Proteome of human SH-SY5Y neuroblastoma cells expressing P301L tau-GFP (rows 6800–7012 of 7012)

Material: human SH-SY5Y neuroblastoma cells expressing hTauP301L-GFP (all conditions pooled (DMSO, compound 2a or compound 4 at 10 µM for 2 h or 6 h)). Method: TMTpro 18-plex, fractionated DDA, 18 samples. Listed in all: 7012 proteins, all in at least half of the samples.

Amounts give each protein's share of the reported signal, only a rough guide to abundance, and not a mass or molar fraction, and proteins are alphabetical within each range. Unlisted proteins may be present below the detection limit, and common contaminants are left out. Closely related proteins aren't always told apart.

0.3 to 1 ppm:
  AGTRAP, Type-1 angiotensin II receptor-associated protein
  ALPL, Alkaline phosphatase, tissue-nonspecific isozyme
  ANKS6, Ankyrin repeat and SAM domain-containing protein 6
  ASXL1, Polycomb group protein ASXL1
  ATP11B, Phospholipid-transporting ATPase IF
  BACH2, Transcription regulator protein BACH2
  BARD1, BRCA1-associated RING domain protein 1
  C6orf89, Bombesin receptor-activated protein C6orf89
  CCDC34, Coiled-coil domain-containing protein 34
  CCDC85B, Coiled-coil domain-containing protein 85B
  CENPS, Centromere protein S
  CEP68, Centrosomal protein of 68 kDa
  CNOT8, CCR4-NOT transcription complex subunit 8
  CNTLN, Centlein
  CTC1, CST complex subunit CTC1
  CYLD, Ubiquitin carboxyl-terminal hydrolase CYLD
  DCAF11, DDB1- and CUL4-associated factor 11
  DCBLD2, Discoidin, CUB and LCCL domain-containing protein 2
  DET1, DET1 homolog
  ENTR1, Endosome-associated-trafficking regulator 1
  ESRRG/ESRRB, Estrogen-related receptor gamma
  FAM171A1, Protein FAM171A1
  FBXL15, F-box/LRR-repeat protein 15
  FCHSD1, F-BAR and double SH3 domains protein 1
  FOXN3, Forkhead box protein N3
  FXYD6, FXYD domain-containing ion transport regulator 6
  GPATCH2L, G patch domain-containing protein 2-like
  GPRASP1, G-protein coupled receptor-associated sorting protein 1
  HOXC9, Homeobox protein Hox-C9
  ILRUN, Protein ILRUN
  ITPRID2, Protein ITPRID2
  JAKMIP2, Janus kinase and microtubule-interacting protein 2
  KALRN, Kalirin
  KDM5A, Lysine-specific demethylase 5A
  KIAA2013, Uncharacterized protein KIAA2013
  KLHL8, Kelch-like protein 8
  LMBR1, Limb region 1 protein homolog
  LRRC49, Leucine-rich repeat-containing protein 49
  LRRC8C, Volume-regulated anion channel subunit LRRC8C
  MAF1, Repressor of RNA polymerase III transcription MAF1 homolog
  MAPK8IP2, C-Jun-amino-terminal kinase-interacting protein 2
  MIA2, Melanoma inhibitory activity protein 2
  MLXIP, MLX-interacting protein
  MTSS1, Protein MTSS 1
  NDRG1, Protein NDRG1
  NFKBIL1, NF-kappa-B inhibitor-like protein 1
  NID1, Nidogen-1
  NOTCH3, Neurogenic locus notch homolog protein 3
  PAFAH2, Platelet-activating factor acetylhydrolase 2, cytoplasmic
  PCGF6, Polycomb group RING finger protein 6
  PCMTD2, Protein-L-isoaspartate O-methyltransferase domain-containing protein 2
  PFKFB3, 6-phosphofructo-2-kinase/fructose-2,6-bisphosphatase 3
  PPDPF, Pancreatic progenitor cell differentiation and proliferation factor
  PPP1R37, Protein phosphatase 1 regulatory subunit 37
  PPP1R3F, Protein phosphatase 1 regulatory subunit 3F
  PPP2R5B, Serine/threonine-protein phosphatase 2A 56 kDa regulatory subunit beta isoform
  PRIMPOL, DNA-directed primase/polymerase protein
  PSTPIP2, Proline-serine-threonine phosphatase-interacting protein 2
  RALGAPA2, Ral GTPase-activating protein subunit alpha-2
  RFWD3, E3 ubiquitin-protein ligase RFWD3
  RPL26L1, Ribosomal protein uL24-like
  SCAP, Sterol regulatory element-binding protein cleavage-activating protein
  SEMA6D, Semaphorin-6D
  SESN3, Sestrin-3
  SETD1B, Histone-lysine N-methyltransferase SETD1B
  SIL1, Nucleotide exchange factor SIL1
  SNTA1, Alpha-1-syntrophin
  SPTBN4, Spectrin beta chain, non-erythrocytic 4
  SSX2IP, Afadin- and alpha-actinin-binding protein
  STARD10, START domain-containing protein 10
  STX2, Syntaxin-2
  TLE5, TLE family member 5
  TMCC1, Transmembrane and coiled-coil domains protein 1
  TMCO6, Transmembrane and coiled-coil domain-containing protein 6
  TMEM108, Transmembrane protein 108
  TMEM63C, Osmosensitive cation channel TMEM63C
  TNFRSF10B, Tumor necrosis factor receptor superfamily member 10B
  TNS1, Tensin-1
  TTPAL, Alpha-tocopherol transfer protein-like
  UNC93B1, Protein unc-93 homolog B1
  WASHC2C, WASH complex subunit 2C
  XKR7, XK-related protein 7
  ZNF184, Zinc finger protein 184
  ZNF358, Zinc finger protein 358
  ZNF536, Zinc finger protein 536
  ZNF608, Zinc finger protein 608
  ZNF616, Zinc finger protein 616
  ZNF84, Zinc finger protein 84
  ZNF845, Zinc finger protein 845

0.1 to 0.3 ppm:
  AATK, Serine/threonine-protein kinase LMTK1
  ABCC5, ATP-binding cassette sub-family C member 5
  ADGRB3, Adhesion G protein-coupled receptor B3
  AEBP2, Zinc finger protein AEBP2
  AMPD3, AMP deaminase 3
  APOL2, Apolipoprotein L2
  AUTS2, Autism susceptibility gene 2 protein
  BBS1, BBSome complex member BBS1
  BLTP1, Bridge-like lipid transfer protein family member 1
  BLTP2, Bridge-like lipid transfer protein family member 2
  BRCA2, Breast cancer type 2 susceptibility protein
  CDK14, Cyclin-dependent kinase 14
  CPEB4, Cytoplasmic polyadenylation element-binding protein 4
  CSNK1G3, Casein kinase I isoform gamma-3
  CTNNAL1, Alpha-catulin
  DCAF5, DDB1- and CUL4-associated factor 5
  DCLRE1A, DNA cross-link repair 1A protein
  DOP1A, Protein DOP1A
  E2F8, Transcription factor E2F8
  EHBP1L1, EH domain-binding protein 1-like protein 1
  ENDOV, Endonuclease V
  FAM168B, Myelin-associated neurite-outgrowth inhibitor
  FAM53C, Protein FAM53C
  FAM89B, Leucine repeat adapter protein 25
  FANCE, Fanconi anemia group E protein
  GALT, Galactose-1-phosphate uridylyltransferase
  HAUS3, HAUS augmin-like complex subunit 3
  HEATR5A, HEAT repeat-containing protein 5A
  ID2/ID2B, DNA-binding protein inhibitor ID-2
  IFT80, Intraflagellar transport protein 80 homolog
  IFT88, Intraflagellar transport protein 88 homolog
  ITGB3BP, Centromere protein R
  JSRP1, Junctional sarcoplasmic reticulum protein 1
  KLHDC8B, Kelch domain-containing protein 8B
  MAPKBP1, Mitogen-activated protein kinase-binding protein 1
  MCOLN1, Mucolipin-1
  MPLKIP, M-phase-specific PLK1-interacting protein
  MRNIP, MRN complex-interacting protein
  MYO9A, Unconventional myosin-IXa
  NADSYN1, Glutamine-dependent NAD(+) synthetase
  NPDC1, Neural proliferation differentiation and control protein 1
  PCDH17, Protocadherin-17
  PCDHAC2, Protocadherin alpha-C2
  PCYT1B, Choline-phosphate cytidylyltransferase B
  PGBD1, PiggyBac transposable element-derived protein 1
  PHACTR3, Phosphatase and actin regulator 3
  PHETA2, Sesquipedalian-2
  PJA2, E3 ubiquitin-protein ligase Praja-2
  PLCD1, 1-phosphatidylinositol 4,5-bisphosphate phosphodiesterase delta-1
  PLEKHA2, Pleckstrin homology domain-containing family A member 2
  PLEKHA8, Pleckstrin homology domain-containing family A member 8
  PLEKHO1, Pleckstrin homology domain-containing family O member 1
  PMM1, Phosphomannomutase 1
  PPP1R15B, Protein phosphatase 1 regulatory subunit 15B
  PRKX/PRKY, cAMP-dependent protein kinase catalytic subunit PRKX
  PRR14, Proline-rich protein 14
  PRRT4, Proline-rich transmembrane protein 4
  PXK, PX domain-containing protein kinase-like protein
  REV1, DNA repair protein REV1
  RGPD2/RGPD1, RANBP2-like and GRIP domain-containing protein 2
  RGS7, Regulator of G-protein signaling 7
  RIC1, Guanine nucleotide exchange factor subunit RIC1
  ROBO2, Roundabout homolog 2
  RPAIN, RPA-interacting protein
  RPGR, X-linked retinitis pigmentosa GTPase regulator
  RRAGB, Ras-related GTP-binding protein B
  RRN3, RNA polymerase I-specific transcription initiation factor RRN3
  SBF2, Myotubularin-related protein 13
  SCNM1, Sodium channel modifier 1
  SEC61A2, Protein transport protein Sec61 subunit alpha isoform 2
  SEMA5B/SEMA5A, Semaphorin-5B
  SENP2, Sentrin-specific protease 2
  SH3BP2, SH3 domain-binding protein 2
  SLC7A14, Solute carrier family 7 member 14
  SMDT1, Essential MCU regulator, mitochondrial
  SPATA20, Spermatogenesis-associated protein 20
  SSH3, Protein phosphatase Slingshot homolog 3
  SUPT3H, Transcription initiation protein SPT3 homolog
  TLX2, T-cell leukemia homeobox protein 2
  TRMT44, Probable tRNA (uracil-O(2)-)-methyltransferase
  USP20, Ubiquitin carboxyl-terminal hydrolase 20
  USP33, Ubiquitin carboxyl-terminal hydrolase 33
  USP35, Ubiquitin carboxyl-terminal hydrolase 35
  WDR17, WD repeat-containing protein 17
  WDR20, WD repeat-containing protein 20
  YY1AP1, YY1-associated protein 1
  ZHX2, Zinc fingers and homeoboxes protein 2
  ZNF174, Zinc finger protein 174
  ZNF239, Zinc finger protein 239
  ZNF275, Zinc finger protein 275
  ZNF70/ZNF124, Zinc finger protein 70
  ZNF777, Zinc finger protein 777
  ZNRF1, E3 ubiquitin-protein ligase ZNRF1
  ZSWIM9, Uncharacterized protein ZSWIM9

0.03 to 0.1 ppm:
  AHNAK2, Protein AHNAK2
  AKAP5, A-kinase anchor protein 5
  ASNSD1, Asparagine synthetase domain-containing protein 1
  ASXL2, Putative Polycomb group protein ASXL2
  BAD, Bcl2-associated agonist of cell death
  CUTC, Copper homeostasis protein cutC homolog
  EIF2AK3, Eukaryotic translation initiation factor 2-alpha kinase 3
  ELF1, ETS-related transcription factor Elf-1
  EPPK1, Epiplakin
  GPBP1L1, Vasculin-like protein 1
  LZTS1, Leucine zipper putative tumor suppressor 1
  MRTFA, Myocardin-related transcription factor A
  NYNRIN, Protein NYNRIN
  PIP5K1C, Phosphatidylinositol 4-phosphate 5-kinase type-1 gamma
  POLM, DNA-directed DNA/RNA polymerase mu
  RALGDS, Ral guanine nucleotide dissociation stimulator
  SCRT1, Transcriptional repressor scratch 1
  SH3RF1, E3 ubiquitin-protein ligase SH3RF1
  SLC35F2, Solute carrier family 35 member F2
  SNX14, Sorting nexin-14
  SPAG1, Sperm-associated antigen 1
  TBC1D22B, TBC1 domain family member 22B
  TGFB1I1, Transforming growth factor beta-1-induced transcript 1 protein
  UBE2E3, Ubiquitin-conjugating enzyme E2 E3
  ZHX3, Zinc fingers and homeoboxes protein 3
  ZNF202, Zinc finger protein 202
  ZNF746, Zinc finger protein 746

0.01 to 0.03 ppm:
  CASZ1, Zinc finger protein castor homolog 1
  PHLPP1, PH domain leucine-rich repeat-containing protein phosphatase 1
  PRKCZ, Protein kinase C zeta type